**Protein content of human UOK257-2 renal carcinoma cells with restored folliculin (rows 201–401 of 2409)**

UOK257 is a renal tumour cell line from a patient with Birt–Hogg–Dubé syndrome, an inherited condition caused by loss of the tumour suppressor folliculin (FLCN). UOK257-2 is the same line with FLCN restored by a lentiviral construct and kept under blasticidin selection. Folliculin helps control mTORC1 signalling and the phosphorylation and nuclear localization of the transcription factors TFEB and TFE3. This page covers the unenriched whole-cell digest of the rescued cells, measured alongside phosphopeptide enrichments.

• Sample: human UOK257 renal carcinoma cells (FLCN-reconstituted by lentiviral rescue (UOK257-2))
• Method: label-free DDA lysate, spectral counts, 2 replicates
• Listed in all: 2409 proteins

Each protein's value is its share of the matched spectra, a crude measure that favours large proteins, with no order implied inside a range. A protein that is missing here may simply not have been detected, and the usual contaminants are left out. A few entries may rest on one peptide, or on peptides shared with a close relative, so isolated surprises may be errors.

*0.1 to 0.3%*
gene	protein name
CORO1C	Coronin-1C
EIF3B	Eukaryotic translation initiation factor 3 subunit B
FUBP1	Far upstream element-binding protein 1
RBMX/RBMXL1	RNA-binding motif protein, X chromosome
RPL5	Large ribosomal subunit protein uL18
XRCC6	X-ray repair cross-complementing protein 6
YWHAB	14-3-3 protein beta/alpha

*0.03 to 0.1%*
gene	protein name
2005	
26	
29	
653	
ACTR2	Actin-related protein 2
ACTR3	Actin-related protein 3
AKR1C1	Aldo-keto reductase family 1 member C1
ANXA4	Annexin A4
ANXA7	Annexin A7
AP2B1	AP-2 complex subunit beta
ARCN1	Coatomer subunit delta
ARF4	ADP-ribosylation factor 4
ARPC1B	Actin-related protein 2/3 complex subunit 1B
ASPH	Aspartyl/asparaginyl beta-hydroxylase
ATP1A1	Sodium/potassium-transporting ATPase subunit alpha-1
ATP2A2	Sarcoplasmic/endoplasmic reticulum calcium ATPase 2
BAG3	BAG family molecular chaperone regulator 3
BASP1	Brain acid soluble protein 1
CACYBP	Calcyclin-binding protein
CALU	Calumenin
CAND1	Cullin-associated NEDD8-dissociated protein 1
CAPG	Macrophage-capping protein
CAPN2	Calpain-2 catalytic subunit
CAPZB	F-actin-capping protein subunit beta
CDC42	Cell division control protein 42 homolog
CNN2	Calponin-2
CNN3	Calponin-3
COPA	Coatomer subunit alpha
COPG1	Coatomer subunit gamma-1
COTL1	Coactosin-like protein
CS	Citrate synthase, mitochondrial
CSRP1	Cysteine and glycine-rich protein 1
CTNNA1	Catenin alpha-1
CTTN	Src substrate cortactin
DARS	
DBN1	Drebrin
DBNL	Drebrin-like protein
DDX1	ATP-dependent RNA helicase DDX1
DDX21	Nucleolar RNA helicase 2
DDX3X/DDX3Y	ATP-dependent RNA helicase DDX3X
DLD	Dihydrolipoyl dehydrogenase, mitochondrial
DSTN	Destrin
ECHS1	Enoyl-CoA hydratase, mitochondrial
EFTUD2	116 kDa U5 small nuclear ribonucleoprotein component
EIF2S3	Eukaryotic translation initiation factor 2 subunit 3
EIF3C/EIF3CL	Eukaryotic translation initiation factor 3 subunit C
EIF3E	Eukaryotic translation initiation factor 3 subunit E
EIF3L	Eukaryotic translation initiation factor 3 subunit L
EIF4B	Eukaryotic translation initiation factor 4B
EIF5A/EIF5AL1	Eukaryotic translation initiation factor 5A-1
EPB41L2	Band 4.1-like protein 2
FABP5	Fatty acid-binding protein 5
FARSB	Phenylalanine--tRNA ligase beta subunit
FH	Fumarate hydratase, mitochondrial
FUS	RNA-binding protein FUS
G3BP1	Ras GTPase-activating protein-binding protein 1
GARS	
GART	Trifunctional purine biosynthetic protein adenosine-3
GFPT1	Glutamine--fructose-6-phosphate aminotransferase [isomerizing] 1
GLO1	Lactoylglutathione lyase
GLUD1/GLUD2	Glutamate dehydrogenase 1, mitochondrial
GNB2	Guanine nucleotide-binding protein G(I)/G(S)/G(T) subunit beta-2
GSR	Glutathione reductase, mitochondrial
HARS	
HDGF	Hepatoma-derived growth factor
HDLBP	Vigilin
HIST1H1B	
HIST1H2BM	
HIST2H2AC	
HIST2H3A	
HLA-A	HLA class I histocompatibility antigen, A alpha chain
HMGB2	High mobility group protein B2
HNRNPA0	Heterogeneous nuclear ribonucleoprotein A0
HNRNPAB	Heterogeneous nuclear ribonucleoprotein A/B
HNRNPD	Heterogeneous nuclear ribonucleoprotein D0
HNRNPF	Heterogeneous nuclear ribonucleoprotein F
HNRNPL	Heterogeneous nuclear ribonucleoprotein L
HSD17B10	3-hydroxyacyl-CoA dehydrogenase type-2
IDH2	Isocitrate dehydrogenase [NADP], mitochondrial
IMMT	MICOS complex subunit MIC60
ITGA3	Integrin alpha-3
ITGAV	Integrin alpha-V
ITGB3	Integrin beta-3
KARS	
KHSRP	Far upstream element-binding protein 2
KIF5B	Kinesin-1 heavy chain
KRT20	Keratin, type I cytoskeletal 20
L1CAM	Neural cell adhesion molecule L1
LRRC59	Leucine-rich repeat-containing protein 59
LRRFIP1	Leucine-rich repeat flightless-interacting protein 1
MAP4	Microtubule-associated protein 4
MAPRE1	Microtubule-associated protein RP/EB family member 1
MARCKS	Myristoylated alanine-rich C-kinase substrate
MAT2A	S-adenosylmethionine synthase isoform type-2
MCM2	DNA replication licensing factor MCM2
MCM3	DNA replication licensing factor MCM3
MCM6	DNA replication licensing factor MCM6
MDH1	Malate dehydrogenase, cytoplasmic
ME1	NADP-dependent malic enzyme
MTHFD1	C-1-tetrahydrofolate synthase, cytoplasmic
MYL12A/MYL12B	Myosin regulatory light chain 12A
NAMPT	Nicotinamide phosphoribosyltransferase
NAP1L4	Nucleosome assembly protein 1-like 4
NOLC1	Nucleolar and coiled-body phosphoprotein 1
NONO	Non-POU domain-containing octamer-binding protein
NPEPPS	Puromycin-sensitive aminopeptidase
NSFL1C	NSFL1 cofactor p47
NUDC	Nuclear migration protein nudC
PAICS	Bifunctional phosphoribosylaminoimidazole carboxylase/phosphoribosylaminoimidazole succinocarboxamide synthetase
PARK7	Parkinson disease protein 7
PARP1	Poly [ADP-ribose] polymerase 1
PCBP1	Poly(rC)-binding protein 1
PCNA	Proliferating cell nuclear antigen
PDIA6	Protein disulfide-isomerase A6
PDLIM1	PDZ and LIM domain protein 1
PDLIM5	PDZ and LIM domain protein 5
PHB2	Prohibitin-2
PHGDH	D-3-phosphoglycerate dehydrogenase
PLS3	Plastin-3
PPA1	Inorganic pyrophosphatase
PPIB	Peptidyl-prolyl cis-trans isomerase B
PPP1CB	Serine/threonine-protein phosphatase PP1-beta catalytic subunit
PPP2R1A	Serine/threonine-protein phosphatase 2A 65 kDa regulatory subunit A alpha isoform
PRKCSH	Glucosidase 2 subunit beta
PRPF8	Pre-mRNA-processing-splicing factor 8
PSMA1	Proteasome subunit alpha type-1
PSMA6	Proteasome subunit alpha type-6
PSMC2	26S proteasome regulatory subunit 7
PSMD1	26S proteasome non-ATPase regulatory subunit 1
RAB1A	Ras-related protein Rab-1A
RAB5C	Ras-related protein Rab-5C
RAB7A	Ras-related protein Rab-7a
RANBP2	E3 SUMO-protein ligase RanBP2
RAP1B/RAP1A	Ras-related protein Rap-1b
RBM14	RNA-binding protein 14
RPL10	Large ribosomal subunit protein uL16
RPL10A	Large ribosomal subunit protein uL1
RPL12	Large ribosomal subunit protein uL11
RPL13	Large ribosomal subunit protein eL13
RPL13A	Large ribosomal subunit protein uL13
RPL17	Large ribosomal subunit protein uL22
RPL18A	Large ribosomal subunit protein eL20
RPL21	Large ribosomal subunit protein eL21
RPL23A	Large ribosomal subunit protein uL23
RPL28	Large ribosomal subunit protein eL28
RPL37A	Large ribosomal subunit protein eL43
RPL8	Large ribosomal subunit protein uL2
RPLP0/RPLP0P6	Large ribosomal subunit protein uL10
RPLP2	Large ribosomal subunit protein P2
RPN1	Dolichyl-diphosphooligosaccharide--protein glycosyltransferase subunit 1
RPS10	Small ribosomal subunit protein eS10
RPS12	Small ribosomal subunit protein eS12
RPS13	Small ribosomal subunit protein uS15
RPS16	Small ribosomal subunit protein uS9
RPS18	Small ribosomal subunit protein uS13
RPS19	Small ribosomal subunit protein eS19
RPS2	Small ribosomal subunit protein uS5
RPS5	Small ribosomal subunit protein uS7
RPS6	Small ribosomal subunit protein eS6
RPS7	Small ribosomal subunit protein eS7
RPS9	Small ribosomal subunit protein uS4
RPSA	Small ribosomal subunit protein uS2
S100A11	Protein S100-A11
SCIN	Scinderin
SF3B1	Splicing factor 3B subunit 1
SF3B3	Splicing factor 3B subunit 3
SHMT2	Serine hydroxymethyltransferase, mitochondrial
SLC25A3	Solute carrier family 25 member 3
SLC9A3R1	
SNRNP200	U5 small nuclear ribonucleoprotein 200 kDa helicase
SOD2	Superoxide dismutase [Mn], mitochondrial
TBCA	Tubulin-specific chaperone A
TFRC	Transferrin receptor protein 1
TMPO	
TMSB10	Thymosin beta-10
TNPO1	Transportin-1
TPD52L2	Tumor protein D54
TPM2	Tropomyosin beta chain
TPR	Nucleoprotein TPR
TPT1	Translationally-controlled tumor protein
TRA2B	Transformer-2 protein homolog beta
TRIM28	Transcription intermediary factor 1-beta
TUBB	Tubulin beta chain
TUBB3	Tubulin beta-3 chain
TUFM	Elongation factor Tu, mitochondrial
TXN	Thioredoxin
UBAP2L	Ubiquitin-associated protein 2-like
UQCRC2	Cytochrome b-c1 complex subunit 2, mitochondrial
VARS	
VPS35	Vacuolar protein sorting-associated protein 35
XPO5	Exportin-5
YBX1	Y-box-binding protein 1
YWHAE	14-3-3 protein epsilon
YWHAQ	14-3-3 protein theta